VAMP3 (Vesicle associated membrane protein 3), Felis catus

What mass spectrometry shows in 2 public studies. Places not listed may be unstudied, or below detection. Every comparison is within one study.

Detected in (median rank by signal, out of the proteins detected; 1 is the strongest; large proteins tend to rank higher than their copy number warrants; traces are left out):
connective tissue — no. 100 of 1800 (1 study)
oocytes — no. 500 of 3200 (1 study)
skeletal muscle — no. 630 of 2100 (1 study)